## Proteome of NIH3T3 cells transformed by Erk1 R84H versus cells expressing wild-type Erk1, day 3 after plating

Erk1 R84H, an intrinsically active human Erk1 mutant, causes liver cancer in mice and transforms NIH3T3 fibroblasts, yet its phosphorylated active form becomes almost undetectable because of strong feedback suppression. A transformed focus-derived R84H line was compared with a G418-selected pool expressing wild-type human Erk1. Both were collected three days after plating from frozen stocks.

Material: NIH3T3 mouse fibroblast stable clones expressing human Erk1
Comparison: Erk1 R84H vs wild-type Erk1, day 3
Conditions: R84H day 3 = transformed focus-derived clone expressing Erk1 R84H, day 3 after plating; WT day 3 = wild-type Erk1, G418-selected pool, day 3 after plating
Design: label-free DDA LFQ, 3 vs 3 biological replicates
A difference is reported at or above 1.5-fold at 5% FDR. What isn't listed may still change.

Of 4895 proteins compared, 94 were higher and 92 lower in “R84H day 3” than in “WT day 3”.

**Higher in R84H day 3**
gene,accession,description,factor,same direction in
Upp1,P52624,Uridine phosphorylase 1,45x,3/3
Gpnmb,Q99P91,Transmembrane glycoprotein NMB,16x,3/3
Il1rl1,P14719,Interleukin-1 receptor-like 1,12x,3/3
Pdgfra,P26618,Platelet-derived growth factor receptor alpha,5.5x,3/3
Arhgap22,Q8BL80,Rho GTPase-activating protein 22,5.1x,3/3
Cryab,P23927,Alpha-crystallin B chain,4.5x,3/3
Hmga2,P52927,High mobility group protein HMGI-C,4.3x,3/3
Ifi202,Q9R002,Interferon-activable protein 202,4.2x,3/3
Spp1,P10923,Osteopontin,4x,3/3
Cpne4,Q8BLR2,Copine-4,3.6x,3/3
Nucks1,Q80XU3,Nuclear ubiquitous casein and cyclin-dependent kinase substrate 1,3.6x,3/3
Ovca2,Q9D7E3,Esterase OVCA2,3.3x,3/3
Ctsl,P06797,Procathepsin L,2.9x,3/3
Rbpms,Q9WVB0,RNA-binding protein with multiple splicing,2.9x,3/3
Slc30a4,O35149,Probable proton-coupled zinc antiporter SLC30A4,2.8x,3/3
Tmem184b,Q8BG09,Transmembrane protein 184B,2.6x,3/3
Cyth3,O08967,Cytohesin-3,2.5x,3/3
Sod3,O09164,Extracellular superoxide dismutase [Cu-Zn],2.5x,3/3
Ankrd13a,Q80UP5,Ankyrin repeat domain-containing protein 13A,2.5x,3/3
Msmo1,Q9CRA4,Methylsterol monooxygenase 1,2.5x,3/3
Angptl2,Q9R045,Angiopoietin-related protein 2,2.5x,3/3
Msra,Q9D6Y7,Mitochondrial peptide methionine sulfoxide reductase,2.4x,3/3
Camsap2,Q8C1B1,Calmodulin-regulated spectrin-associated protein 2,2.4x,3/3
Mtnd1,P03888,NADH-ubiquinone oxidoreductase chain 1,2.4x,2/2
Ptgs1,P22437,Prostaglandin G/H synthase 1,2.4x,3/3
Osbpl3,Q9DBS9,Oxysterol-binding protein-related protein 3,2.4x,3/3
Rbp1,Q00915,Retinol-binding protein 1,2.2x,3/3
Abracl,Q4KML4,Costars family protein ABRACL,2.2x,3/3
Gsdme,Q9Z2D3,Gasdermin-E,2.2x,3/3
Tes,P47226,Testin,2.2x,3/3
Srek1,Q8BZX4,Splicing regulatory glutamine/lysine-rich protein 1,2.1x,3/3
Hspa4l,P48722,Heat shock 70 kDa protein 4L,2.1x,3/3
Ccnd1,P25322,G1/S-specific cyclin-D1,2.1x,3/3
B3glct,Q8BHT6,"Beta-1,3-glucosyltransferase",2.1x,3/3
Ptpre,P49446,Receptor-type tyrosine-protein phosphatase epsilon,2x,3/3
Abcb10,Q9JI39,"ATP-binding cassette sub-family B member 10, mitochondrial",2x,3/3
Ankh,Q9JHZ2,Mineralization regulator ANKH,2x,3/3
Nf1,Q04690,Neurofibromin,2x,3/3
Gsto1,O09131,Glutathione S-transferase omega-1,2x,3/3
Yif1a,Q91XB7,Protein YIF1A,2x,3/3
Asf1b,Q9DAP7,Histone chaperone ASF1B,2x,3/3
Dpysl3,Q62188,Dihydropyrimidinase-related protein 3,2x,3/3
Vcan,Q62059,Versican core protein,1.9x,3/3
Lamb1,P02469,Laminin subunit beta-1,1.9x,3/3
Arhgef40,Q3UPH7,Rho guanine nucleotide exchange factor 40,1.9x,3/3
Myo1b,P46735,Unconventional myosin-Ib,1.9x,3/3
Dglucy,Q8BH86,"D-glutamate cyclase, mitochondrial",1.9x,3/3
Ppt2,O35448,Lysosomal thioesterase PPT2,1.9x,3/3
Ibtk,Q6ZPR6,Inhibitor of Bruton tyrosine kinase,1.9x,3/3
Eps8,Q08509,Epidermal growth factor receptor kinase substrate 8,1.9x,3/3
Rbbp4,Q60972,Histone-binding protein RBBP4,1.8x,3/3
Col4a2,P08122,Collagen alpha-2(IV) chain,1.8x,3/3
Dab2,P98078,Disabled homolog 2,1.8x,3/3
Ctsb,P10605,Cathepsin B,1.8x,3/3
Ifitm3,Q9CQW9,Interferon-induced transmembrane protein 3,1.8x,3/3
Tenm4,Q3UHK6,Teneurin-4,1.8x,3/3
Hmga1,P17095,High mobility group protein HMG-I/HMG-Y,1.8x,3/3
Nop10,Q9CQS2,H/ACA ribonucleoprotein complex subunit 3,1.8x,3/3
Parvb,Q9ES46,Beta-parvin,1.8x,3/3
Dap,Q91XC8,Death-associated protein 1,1.8x,3/3
Ermp1,Q3UVK0,Endoplasmic reticulum metallopeptidase 1,1.8x,3/3
Lss,Q8BLN5,Lanosterol synthase,1.7x,3/3
Casp3,P70677,Caspase-3,1.7x,3/3
Septin10,Q8C650,Septin-10,1.7x,3/3
Rbpj,P31266,Recombining binding protein suppressor of hairless,1.7x,3/3
Rab32,Q9CZE3,Ras-related protein Rab-32,1.7x,3/3
Pfkl,P12382,"ATP-dependent 6-phosphofructokinase, liver type",1.7x,3/3
S100a10,P08207,Protein S100-A10,1.7x,3/3
Me2,Q99KE1,"NAD-dependent malic enzyme, mitochondrial",1.7x,3/3
Hsph1,Q61699,Heat shock protein 105 kDa,1.7x,3/3
Rab31,Q921E2,Ras-related protein Rab-31,1.7x,3/3
Fmnl2,A2APV2,Formin-like protein 2,1.6x,3/3
Igf2bp2,Q5SF07,Insulin-like growth factor 2 mRNA-binding protein 2,1.6x,3/3
Nutf2,P61971,Nuclear transport factor 2,1.6x,3/3
Efhd2,Q9D8Y0,EF-hand domain-containing protein D2,1.6x,3/3
Dph6,Q9CQ28,Diphthine--ammonia ligase,1.6x,3/3
Prrx1,P63013,Paired mesoderm homeobox protein 1,1.6x,3/3
Acly,Q91V92,ATP-citrate synthase,1.6x,3/3
Herc2,Q4U2R1,E3 ubiquitin-protein ligase HERC2,1.6x,3/3
Acsl4,Q9QUJ7,Long-chain-fatty-acid--CoA ligase 4,1.6x,3/3
Tjp2,Q9Z0U1,Tight junction protein 2,1.6x,3/3
Nceh1,Q8BLF1,Neutral cholesterol ester hydrolase 1,1.6x,3/3
Gpi,P06745,Glucose-6-phosphate isomerase,1.6x,3/3
Hnrnpa3,Q8BG05,Heterogeneous nuclear ribonucleoprotein A3,1.6x,3/3
Nadk2,Q8C5H8,"NAD kinase 2, mitochondrial",1.5x,3/3
Cpne1,Q8C166,Copine-1,1.5x,3/3
Coro1c,Q9WUM4,Coronin-1C,1.5x,3/3
Akr1b8,P45377,Aldose reductase-related protein 2,1.5x,3/3
Papss1,Q60967,Bifunctional 3'-phosphoadenosine 5'-phosphosulfate synthase 1,1.5x,3/3
Pgk1,P09411,Phosphoglycerate kinase 1,1.5x,3/3
Gpd2,Q64521,"Glycerol-3-phosphate dehydrogenase, mitochondrial",1.5x,3/3
Uaca,Q8CGB3,Uveal autoantigen with coiled-coil domains and ankyrin repeats,1.5x,3/3
Tpi1,P17751,Triosephosphate isomerase,1.5x,3/3
Tpm4,Q6IRU2,Tropomyosin alpha-4 chain,1.5x,3/3

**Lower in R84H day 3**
gene name,accession,protein name,factor,same direction in
Ablim1,Q8K4G5,Actin-binding LIM protein 1,54x,3/3
Col11a1,Q61245,Collagen alpha-1(XI) chain,9.3x,3/3
Lgr4,A2ARI4,Leucine-rich repeat-containing G-protein coupled receptor 4,8.1x,3/3
Lpl,P11152,Lipoprotein lipase,6.3x,3/3
C1qtnf3,Q9ES30,Complement C1q tumor necrosis factor-related protein 3,6.2x,2/2
Lamb2,Q61292,Laminin subunit beta-2,6x,3/3
Col12a1,Q60847,Collagen alpha-1(XII) chain,5.6x,3/3
Sema3c,Q62181,Semaphorin-3C,5.1x,3/3
Slc7a2,P18581,Cationic amino acid transporter 2,4.7x,3/3
Tubb2b,Q9CWF2,Tubulin beta-2B chain,4.5x,2/2
Acta2/Actg2,P62737,"Actin, aortic smooth muscle",4.2x,2/2
Col5a2,Q3U962,Collagen alpha-2(V) chain,4.2x,3/3
Sox6,P40645,Transcription factor SOX-6,3.9x,2/2
Serpinb1a,Q9D154,Leukocyte elastase inhibitor A,3.6x,3/3
Vamp5,Q9Z2P8,Vesicle-associated membrane protein 5,3.5x,3/3
Ifi35,Q9D8C4,Interferon-induced 35 kDa protein homolog,3.5x,3/3
Cbr2,P08074,Carbonyl reductase [NADPH] 2,3.5x,3/3
Map3k21,Q8VDG6,Mitogen-activated protein kinase kinase kinase 21,3.4x,2/2
Ephb3,P54754,Ephrin type-B receptor 3,3.4x,3/3
Gstm2,P15626,Glutathione S-transferase Mu 2,3.4x,3/3
Dhrs9,Q58NB6,Dehydrogenase/reductase SDR family member 9,3.4x,3/3
Col5a1,O88207,Collagen alpha-1(V) chain,3.3x,3/3
Serpine1,P22777,Plasminogen activator inhibitor 1,3.2x,3/3
Kiaa1671,Q8BRV5,Uncharacterized protein KIAA1671,3.2x,2/2
Magi3,Q9EQJ9,"Membrane-associated guanylate kinase, WW and PDZ domain-containing protein 3",3x,3/3
Sorbs1,Q62417,Sorbin and SH3 domain-containing protein 1,2.9x,3/3
Ncam1,P13595,Neural cell adhesion molecule 1,2.9x,3/3
F3,P20352,Tissue factor,2.8x,3/3
Col1a1,P11087,Collagen alpha-1(I) chain,2.7x,3/3
Pycr1,Q922W5,"Pyrroline-5-carboxylate reductase 1, mitochondrial",2.6x,3/3
Cd82,P40237,CD82 antigen,2.6x,3/3
Ehbp1,Q69ZW3,EH domain-binding protein 1,2.5x,3/3
Vil1,Q62468,Villin-1,2.5x,3/3
Anxa8,O35640,Annexin A8,2.5x,3/3
Gsta4,P24472,Glutathione S-transferase A4,2.5x,3/3
Ccnd2,P30280,G1/S-specific cyclin-D2,2.5x,3/3
Lox,P28301,Protein-lysine 6-oxidase,2.4x,3/3
Tagln,P37804,Transgelin,2.4x,3/3
Abcg2,Q7TMS5,Broad substrate specificity ATP-binding cassette transporter ABCG2,2.4x,3/3
Tnc,Q80YX1,Tenascin,2.3x,3/3
Col1a2,Q01149,Collagen alpha-2(I) chain,2.2x,3/3
Copz2,Q9JHH9,Coatomer subunit zeta-2,2.2x,3/3
Plaat3,Q8R3U1,Phospholipase A and acyltransferase 3,2.2x,3/3
Camkk1,Q8VBY2,Calcium/calmodulin-dependent protein kinase kinase 1,2.2x,3/3
Ccdc80,Q8R2G6,Coiled-coil domain-containing protein 80,2.1x,3/3
Cd248,Q91V98,Endosialin,2.1x,3/3
Tor3a,Q9ER38,Torsin-3A,2.1x,3/3
Macrod1,Q922B1,ADP-ribose glycohydrolase MACROD1,2.1x,2/2
Pcolce,Q61398,Procollagen C-endopeptidase enhancer 1,2.1x,3/3
Prss23,Q9D6X6,Serine protease 23,2x,3/3
Papss2,O88428,Bifunctional 3'-phosphoadenosine 5'-phosphosulfate synthase 2,2x,3/3
Tpm1,P58771,Tropomyosin alpha-1 chain,1.9x,3/3
Stk10,O55098,Serine/threonine-protein kinase 10,1.9x,3/3
Tars3,Q8BLY2,"Threonine--tRNA ligase 2, cytoplasmic",1.9x,3/3
Rnpep,Q8VCT3,Aminopeptidase B,1.9x,3/3
Fads3,Q9JJE7,Fatty acid desaturase 3,1.9x,3/3
Slco2a1,Q9EPT5,Solute carrier organic anion transporter family member 2A1,1.9x,3/3
Lgals9,O08573,Galectin-9,1.9x,3/3
Slc6a9,P28571,Sodium- and chloride-dependent glycine transporter 1,1.8x,3/3
Tns3,Q5SSZ5,Tensin-3,1.8x,3/3
Spart,Q8R1X6,Spartin,1.8x,3/3
Palld,Q9ET54,Palladin,1.8x,3/3
P3h4,Q8K2B0,Endoplasmic reticulum protein SC65,1.8x,3/3
Flnc,Q8VHX6,Filamin-C,1.7x,3/3
Msrb3,Q8BU85,"Methionine-R-sulfoxide reductase B3, mitochondrial",1.7x,3/3
Gstm1,P10649,Glutathione S-transferase Mu 1,1.7x,3/3
Slc7a1,Q09143,High affinity cationic amino acid transporter 1,1.7x,3/3
Ecm1,Q61508,Extracellular matrix protein 1,1.7x,3/3
Paip1,Q8VE62,Polyadenylate-binding protein-interacting protein 1,1.7x,3/3
Prkci,Q62074,Protein kinase C iota type,1.7x,3/3
Tbl2,Q9R099,Transducin beta-like protein 2,1.7x,3/3
Fbln2,P37889,Fibulin-2,1.7x,3/3
Metap2,O08663,Methionine aminopeptidase 2,1.7x,3/3
Col3a1,P08121,Collagen alpha-1(III) chain,1.6x,3/3
Qtrt1,Q9JMA2,Queuine tRNA-ribosyltransferase catalytic subunit 1,1.6x,3/3
Aldh1l2,Q8K009,Mitochondrial 10-formyltetrahydrofolate dehydrogenase,1.6x,3/3
Psph,Q99LS3,Phosphoserine phosphatase,1.6x,3/3
Arhgef2,Q60875,Rho guanine nucleotide exchange factor 2,1.6x,3/3
Tpm2,P58774,Tropomyosin beta chain,1.6x,3/3
Fn1,P11276,Fibronectin,1.6x,3/3
Nucb2,P81117,Nucleobindin-2,1.6x,3/3
Sparc,P07214,SPARC,1.6x,3/3
Hmox1,P14901,Heme oxygenase 1,1.6x,3/3
Zc2hc1a,Q8BJH1,Zinc finger C2HC domain-containing protein 1A,1.6x,3/3
Raf1,Q99N57,RAF proto-oncogene serine/threonine-protein kinase,1.6x,3/3
Slc38a10,Q5I012,Solute carrier family 38 member 10,1.6x,3/3
Nfs1,Q9Z1J3,Cysteine desulfurase,1.6x,3/3
Zyx,Q62523,Zyxin,1.5x,3/3
Phgdh,Q61753,D-3-phosphoglycerate dehydrogenase,1.5x,3/3
Baiap2,Q8BKX1,BAR/IMD domain-containing adapter protein 2,1.5x,3/3
Gltp,Q9JL62,Glycolipid transfer protein,1.5x,3/3
Cnn2,Q08093,Calponin-2,1.5x,3/3

Uridine phosphorylase 1 is raised about 45-fold, and Gpnmb, Il1rl1, Pdgfra and osteopontin also increase. Collagens (types I, V, XI, XII), smooth-muscle actin, laminin beta-2 and Ablim1 decrease. The comparison sets a single transformed clone against a pool, but R84S-transformed cells share most of the change.